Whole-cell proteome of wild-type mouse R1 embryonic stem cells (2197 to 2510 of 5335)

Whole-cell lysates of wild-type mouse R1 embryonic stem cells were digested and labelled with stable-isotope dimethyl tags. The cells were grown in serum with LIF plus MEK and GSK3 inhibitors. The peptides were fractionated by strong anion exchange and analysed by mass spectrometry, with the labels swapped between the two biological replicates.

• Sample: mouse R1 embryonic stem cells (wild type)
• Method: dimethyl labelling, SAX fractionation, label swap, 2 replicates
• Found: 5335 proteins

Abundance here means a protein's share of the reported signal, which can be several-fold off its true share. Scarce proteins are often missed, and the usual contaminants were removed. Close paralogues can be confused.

Gene	Name	Amount (ppm)
Ncam1	Neural cell adhesion molecule 1	42
Spg7	Mitochondrial inner membrane m-AAA protease component paraplegin	42
Cog7	Conserved oligomeric Golgi complex subunit 7	42
Ttf2	Transcription termination factor 2	42
Rrn3	RNA polymerase I-specific transcription initiation factor RRN3	42
Aldh16a1	Aldehyde dehydrogenase family 16 member A1	42
Igf2bp2	Insulin-like growth factor 2 mRNA-binding protein 2	42
Atp6v0a1	V-type proton ATPase 116 kDa subunit a 1	42
Isoc2a	Isochorismatase domain-containing protein 2A	42
Pikfyve	1-phosphatidylinositol 3-phosphate 5-kinase	42
Ero1a	ERO1-like protein alpha	42
Phf5a	PHD finger-like domain-containing protein 5A	42
Plekhf2	Pleckstrin homology domain-containing family F member 2	42
Trappc3	Trafficking protein particle complex subunit 3	42
Sh3glb1	Endophilin-B1	41
Gltp	Glycolipid transfer protein	41
Dctn4	Dynactin subunit 4	41
Anapc2	Anaphase-promoting complex subunit 2	41
Riok1	Serine/threonine-protein kinase RIO1	41
Hdhd5	Haloacid dehalogenase-like hydrolase domain-containing 5	41
Ankfy1	Rabankyrin-5	41
Akt2	RAC-beta serine/threonine-protein kinase	41
Crip2	Cysteine-rich protein 2	41
Mtx1	Metaxin-1	41
Med17	Mediator of RNA polymerase II transcription subunit 17	41
Bms1	BMS1 homolog, ribosome assembly protein (Yeast)	41
Gstz1	Maleylacetoacetate isomerase	41
Ttc5	Tetratricopeptide repeat protein 5	41
Kbtbd8	Kelch repeat and BTB domain-containing protein 8	41
Lrba	Lipopolysaccharide-responsive and beige-like anchor protein	41
Arhgef18	Rho guanine nucleotide exchange factor 18	41
Prpf39	Pre-mRNA-processing factor 39	41
Slc1a5	Neutral amino acid transporter B(0)	41
Cggbp1	CGG triplet repeat-binding protein 1	41
Mia3	Transport and Golgi organization protein 1 homolog	41
Lama5	Laminin subunit alpha-5	40
Akirin2	Akirin-2	40
Armt1	Damage-control phosphatase ARMT1	40
Clpb	Mitochondrial disaggregase	40
Crlf3	Cytokine receptor-like factor 3	40
Spcs3	Signal peptidase complex subunit 3	40
Ybx3	Y-box-binding protein 3	40
Myo1c	Unconventional myosin-Ic	40
Sall4	Sal-like protein 4	40
Cks1b	Cyclin-dependent kinases regulatory subunit 1	40
Haus7	HAUS augmin-like complex subunit 7	40
Zcchc8	Zinc finger CCHC domain-containing protein 8	40
Ankrd17	Ankyrin repeat domain-containing protein 17	40
Ppfia1	Ppfia1 protein	40
Fam98b	Protein FAM98B	40
Cbs	Cystathionine beta-synthase	40
Ndufb7	NADH dehydrogenase [ubiquinone] 1 beta subcomplex subunit 7	40
2700097O09Rik	RIKEN cDNA 2700097O09 gene	40
Dbr1	Lariat debranching enzyme	40
Sec62	Translocation protein SEC62	40
Mrps35	Small ribosomal subunit protein mS35	39
1810009A15Rik	Uncharacterized protein C11orf98 homolog	39
Map4k4	Mitogen-activated protein kinase kinase kinase kinase 4	39
Taco1	Translational activator of cytochrome c oxidase 1	39
Ddah2	Putative hydrolase DDAH2	39
H2ac12	Histone H2A type 1-H	39
Nubp2	Cytosolic Fe-S cluster assembly factor NUBP2	39
Ccnk	Cyclin-K	39
Dcun1d5	DCN1-like protein 5	39
Prmt9	Protein arginine N-methyltransferase 9	39
Ndufb8	NADH dehydrogenase [ubiquinone] 1 beta subcomplex subunit 8, mitochondrial	39
Gtf3c3	General transcription factor IIIC, polypeptide 3	39
Vps50	Syndetin	39
Thnsl1	Threonine synthase-like 1	39
Zfp57	Zinc finger protein 57	39
Adat2	tRNA-specific adenosine deaminase 2	39
Dhx8	ATP-dependent RNA helicase DHX8	39
Spg11	Spatacsin	39
Anxa5	Annexin A5	39
Gmppb	Mannose-1-phosphate guanylyltransferase catalytic subunit beta	39
Nudt1	Oxidized purine nucleoside triphosphate hydrolase	39
Dus3l	tRNA-dihydrouridine(47) synthase [NAD(P)(+)]-like	39
Ints10	Integrator complex subunit 10	39
Uqcrq	Cytochrome b-c1 complex subunit 8	39
Rab35	Ras-related protein Rab-35	39
Sptlc2	Serine palmitoyltransferase 2	39
Nras/Hras	GTPase NRas	39
Fancd2	Fanconi anemia group D2 protein homolog	39
Washc1	WASH complex subunit 1	39
Smarcd1	SWI/SNF-related matrix-associated actin-dependent regulator of chromatin subfamily D member 1	39
Cers2	Ceramide synthase 2	39
Fam169a	Soluble lamin-associated protein of 75 kDa	39
Nop14	Nucleolar protein 14	39
Gldc	Glycine dehydrogenase (decarboxylating), mitochondrial	39
Arhgap17	Rho GTPase-activating protein 17	39
Pnpla6	Patatin-like phospholipase domain-containing protein 6	39
Mccc1	Methylcrotonoyl-CoA carboxylase subunit alpha, mitochondrial	39
Mapkapk5	MAP kinase-activated protein kinase 5	39
Mrpl47	Large ribosomal subunit protein uL29m	39
E2f4	Transcription factor E2F4	39
Tgm2	Protein-glutamine gamma-glutamyltransferase 2	38
Pask	PAS domain-containing serine/threonine-protein kinase	38
Napg	Gamma-soluble NSF attachment protein	38
Cpt1a	Carnitine O-palmitoyltransferase 1, liver isoform	38
Paox	Peroxisomal N(1)-acetyl-spermine/spermidine oxidase	38
Plxnb2	Plexin-B2	38
Dcp1a	mRNA-decapping enzyme 1A	38
Lsm3	U6 snRNA-associated Sm-like protein LSm3	38
Stau1	Double-stranded RNA-binding protein Staufen homolog 1	38
Ythdf3	YTH domain-containing family protein 3	38
Add1	Alpha-adducin	38
Cnpy3	Protein canopy homolog 3	38
Ppp4r1	Serine/threonine-protein phosphatase 4 regulatory subunit 1	38
Anxa2	Annexin A2	38
Rprd1b	Regulation of nuclear pre-mRNA domain-containing protein 1B	38
Acadl	Long-chain specific acyl-CoA dehydrogenase, mitochondrial	38
Pfdn1	Prefoldin subunit 1	38
Rps21	Small ribosomal subunit protein eS21	38
Ubxn1	UBX domain-containing protein 1	38
Acadsb	Short/branched chain specific acyl-CoA dehydrogenase, mitochondrial	38
Stx12	Syntaxin-12	38
L1Md-Tf29	LINE-1 retrotransposable element ORF1 protein	38
Bop1	Ribosome biogenesis protein BOP1	38
Ppp1r2	Protein phosphatase inhibitor 2	38
Vps33b	Vacuolar protein sorting-associated protein 33B	38
Naa20	N-alpha-acetyltransferase 20	37
Tmx2	Thioredoxin-related transmembrane protein 2	37
Tacc2	Transforming acidic coiled-coil-containing protein 2	37
Exosc4	Exosome complex component RRP41	37
Cnpy2	Protein canopy homolog 2	37
Acsl4	Long-chain-fatty-acid--CoA ligase 4	37
Cnot8	CCR4-NOT transcription complex subunit 8	37
Dctn3	Dynactin subunit 3	37
Vps25	Vacuolar protein-sorting-associated protein 25	37
Nck1	SH2/SH3 adapter protein Nck1	37
Xpo6	Exportin-6	37
Ndufs8	NADH dehydrogenase [ubiquinone] iron-sulfur protein 8, mitochondrial	37
Jmjd6	Bifunctional arginine demethylase and lysyl-hydroxylase JMJD6	37
Ctc1	CST complex subunit CTC1	37
Ube2g1	Ubiquitin-conjugating enzyme E2 G1	37
Apobec3	DNA dC->dU-editing enzyme APOBEC-3	37
Ca2	Carbonic anhydrase 2	37
Osgep	tRNA N6-adenosine threonylcarbamoyltransferase	37
Pwp1	Periodic tryptophan protein 1 homolog	37
Scd2/Scd3	Stearoyl-CoA desaturase 2	37
Csk	Tyrosine-protein kinase CSK	37
Ints6	Integrator complex subunit 6	37
Tango6	Transport and Golgi organization protein 6 homolog	37
Dbt	Lipoamide acyltransferase component of branched-chain alpha-keto acid dehydrogenase complex, mitochondrial	37
Ints11	Integrator complex subunit 11	37
Ncbp3	Nuclear cap-binding protein subunit 3	37
Nif3l1	NIF3-like protein 1	37
Ubp1	Upstream-binding protein 1	37
Aldh6a1	Methylmalonate-semialdehyde/malonate-semialdehyde dehydrogenase [acylating], mitochondrial	36
Eci2	Enoyl-CoA delta isomerase 2	36
Kif2a	Kinesin-like protein KIF2A	36
Cenpe	Centromere-associated protein E	36
Osbp	Oxysterol-binding protein 1	36
Emc2	ER membrane protein complex subunit 2	36
QNG1	Queuosine 5'-phosphate N-glycosylase/hydrolase	36
Mrpl15	Large ribosomal subunit protein uL15m	36
Cwc22	Pre-mRNA-splicing factor CWC22 homolog	36
Trappc12	Trafficking protein particle complex subunit 12	36
Rfk	Riboflavin kinase	36
Dhx30	ATP-dependent RNA helicase DHX30	36
Nudcd3	NudC domain-containing protein 3	36
Nrbp1	Nuclear receptor-binding protein	36
Fbl	rRNA 2'-O-methyltransferase fibrillarin	36
Pigt	GPI-anchor transamidase component PIGT	36
Ccar2	Cell cycle and apoptosis regulator protein 2	36
Gpx7	Glutathione peroxidase 7	36
Hccs	Holocytochrome c-type synthase	36
Mrpl28	Large ribosomal subunit protein bL28m	36
Fads2	Acyl-CoA 6-desaturase	36
Dus2	tRNA-dihydrouridine(20) synthase [NAD(P)+]-like	36
Hook1	Protein Hook homolog 1	36
Racgap1	Rac GTPase-activating protein 1	36
Wbp2	WW domain-binding protein 2	36
Luc7l	Putative RNA-binding protein Luc7-like 1	36
Glmn	Glomulin	36
Engase	Cytosolic endo-beta-N-acetylglucosaminidase	36
Urb1	Nucleolar pre-ribosomal-associated protein 1	36
Yars2	Tyrosine--tRNA ligase, mitochondrial	36
Rabep1	Rab GTPase-binding effector protein 1	36
Pold3	DNA polymerase delta subunit 3	36
Vps35l	VPS35 endosomal protein-sorting factor-like	35
Ppp4r3b	Serine/threonine-protein phosphatase 4 regulatory subunit 3B	35
Tom1	Target of Myb1 membrane trafficking protein	35
Zmym2	Zinc finger MYM-type protein 2	35
Ier3ip1	Immediate early response 3-interacting protein 1	35
Chd1l	Chromodomain-helicase-DNA-binding protein 1-like	35
Ifitm3	Interferon-induced transmembrane protein 3	35
Zc3h4	Zinc finger CCCH domain-containing protein 4	35
Rras2	Ras-related protein R-Ras2	35
Pithd1	PITH domain-containing protein 1	35
Plch1	1-phosphatidylinositol 4,5-bisphosphate phosphodiesterase eta-1	35
Cox15	Heme A synthase COX15	35
Scyl2	SCY1-like protein 2	35
Icam1	Intercellular adhesion molecule 1	35
Gemin6	Gem-associated protein 6	35
Pafah1b3	Platelet-activating factor acetylhydrolase IB subunit alpha1	35
N4bp1	NEDD4-binding protein 1	35
Syce1	Synaptonemal complex central element protein 1	35
Nelfb	Negative elongation factor B	35
Ncstn	Nicastrin	35
Map2k2	Dual specificity mitogen-activated protein kinase kinase 2	35
Rab3gap1	Rab3 GTPase-activating protein catalytic subunit	35
Atg4b	Cysteine protease ATG4B	35
Top2a	DNA topoisomerase 2-alpha	35
Apoe	Apolipoprotein E	35
Chmp4b	Charged multivesicular body protein 4b	35
Dnajc10	DnaJ homolog subfamily C member 10	35
Nup35	Nucleoporin NUP35	35
Ccdc25	Coiled-coil domain-containing protein 25	35
Ankle2	Ankyrin repeat and LEM domain-containing protein 2	35
Surf4	Surfeit locus protein 4	35
Top3b	DNA topoisomerase 3-beta-1	35
Lnpep	Leucyl-cystinyl aminopeptidase	35
Son	Protein SON	35
Exoc2	Exocyst complex component 2	35
Mapk9	Mitogen-activated protein kinase 9	34
Hspa1b/Hspa1a	Heat shock 70 kDa protein 1B	34
Med1	Mediator of RNA polymerase II transcription subunit 1	34
Mrpl19	Large ribosomal subunit protein bL19m	34
Rbm42	RNA-binding protein 42	34
Mipep	Mitochondrial intermediate peptidase	34
Dhrs1	Dehydrogenase/reductase SDR family member 1	34
Hddc2	5'-deoxynucleotidase HDDC2	34
Pgam5	Serine/threonine-protein phosphatase PGAM5, mitochondrial	34
Chd1	Chromodomain-helicase-DNA-binding protein 1	34
Fblim1	Filamin-binding LIM protein 1	34
Nbas	Neuroblastoma amplified sequence	34
Usp39	Ubiquitin carboxyl-terminal hydrolase 39	34
Coil	Coilin	34
Chchd4	Mitochondrial intermembrane space import and assembly protein 40	34
Anapc4	Anaphase-promoting complex subunit 4	34
Haus6	HAUS augmin-like complex, subunit 6	34
Apip	Methylthioribulose-1-phosphate dehydratase	34
Ints7	Integrator complex subunit 7	34
Denr	Density-regulated protein	34
Smarce1	SWI/SNF-related matrix-associated actin-dependent regulator of chromatin subfamily E member 1	34
Iws1	Protein IWS1 homolog	34
Ppt1	Palmitoyl-protein thioesterase 1	34
Pih1d1	PIH1 domain-containing protein 1	33
Ada	Adenosine deaminase	33
Sptlc1	Serine palmitoyltransferase 1	33
Npl	N-acetylneuraminate lyase	33
RO60	RNA-binding protein Ro60	33
Cwc15	Spliceosome-associated protein CWC15 homolog	33
Prorsd1	Prolyl-tRNA synthetase associated domain-containing protein 1	33
Clasp2	CLIP-associating protein 2	33
Polr2d	DNA-directed RNA polymerase II subunit RPB4	33
Pcyt1b	Choline-phosphate cytidylyltransferase B	33
Sdf2l1	Stromal cell-derived factor 2-like protein 1	33
Asf1a	Histone chaperone ASF1A	33
Emc4	ER membrane protein complex subunit 4	33
Slc29a1	Equilibrative nucleoside transporter 1	33
Ppp2r5e	Serine/threonine-protein phosphatase 2A 56 kDa regulatory subunit epsilon isoform	33
Kdm4a	Lysine-specific demethylase 4A	33
Ppp2r5a	Serine/threonine-protein phosphatase 2A 56 kDa regulatory subunit alpha isoform	33
Ankmy2	Ankyrin repeat and MYND domain-containing protein 2	33
Cpsf4	Cleavage and polyadenylation specificity factor subunit 4	33
Wdr82	WD repeat-containing protein 82	33
Polr2e	DNA-directed RNA polymerases I, II, and III subunit RPABC1	33
Nme1	Nucleoside diphosphate kinase A	33
Scaf8	SR-related and CTD-associated factor 8	33
Pcyt2	Ethanolamine-phosphate cytidylyltransferase	33
Vma22	Vacuolar ATPase assembly protein VMA22	33
Mpp1	55 kDa erythrocyte membrane protein	33
Smap1	Stromal membrane-associated protein 1	33
Alg13	UDP-N-acetylglucosamine transferase subunit ALG13	33
Afg3l1	Mitochondrial inner membrane m-AAA protease component AFG3L1	33
Znf593	Zinc finger protein 593	32
Pi4k2a	Phosphatidylinositol 4-kinase type 2-alpha	32
Crebbp	Histone lysine acetyltransferase CREBBP	32
Leo1	RNA polymerase-associated protein LEO1	32
Med4	Mediator of RNA polymerase II transcription subunit 4	32
Ufsp2	Ufm1-specific protease 2	32
Rbbp5	Retinoblastoma-binding protein 5	32
Chtf18	Chromosome transmission fidelity protein 18 homolog	32
Rrp1	Ribosomal RNA processing protein 1 homolog A	32
Mrps10	Small ribosomal subunit protein uS10m	32
Srp19	Signal recognition particle 19 kDa protein	32
Hmgb3	High mobility group protein B3	32
As3mt	Arsenite methyltransferase	32
Aarsd1	Alanyl-tRNA editing protein Aarsd1	32
Hook2	Protein Hook homolog 2	32
Rbm28	RNA-binding protein 28	32
Rap1gds1	Rap1 GTPase-GDP dissociation stimulator 1	32
Mrps17	Small ribosomal subunit protein uS17m	32
Prrc1	Protein PRRC1	32
Ufc1	Ubiquitin-fold modifier-conjugating enzyme 1	32
Polr3e	DNA-directed RNA polymerase III subunit RPC5	31
Dock7	Dedicator of cytokinesis protein 7	31
Atpaf1	ATP synthase mitochondrial F1 complex assembly factor 1	31
Nudt9	ADP-ribose pyrophosphatase, mitochondrial	31
Wdr45b	WD repeat domain phosphoinositide-interacting protein 3	31
Hacd3	Very-long-chain (3R)-3-hydroxyacyl-CoA dehydratase 3	31
Pef1	Peflin	31
Wrnip1	ATPase WRNIP1	31
Lancl2	LanC-like protein 2	31
Zmat2	Zinc finger matrin-type protein 2	31
Natd1	Protein NATD1	31
Uri1	Unconventional prefoldin RPB5 interactor	31
Mta1	Metastasis-associated protein MTA1	31
Gatad2b	Transcriptional repressor p66-beta	31
P3h1	Prolyl 3-hydroxylase 1	31
Map1lc3a	Microtubule-associated protein 1 light chain 3 alpha	31
Hnrnph2	Heterogeneous nuclear ribonucleoprotein H2	31
Fxr2	Agenet-like domain-containing protein	31
Tsen15	tRNA-splicing endonuclease subunit Sen15	31
Arl2bp	ADP-ribosylation factor-like protein 2-binding protein	31
Tgif1	Homeobox protein TGIF1	31
Rnf40	E3 ubiquitin-protein ligase BRE1B	31
Mon2	Protein MON2 homolog	31
Paxbp1	PAX3- and PAX7-binding protein 1	31
Rtf2	Replication termination factor 2	31
Pcnp	PEST proteolytic signal-containing nuclear protein	31
Ric8a	Chaperone Ric-8A	31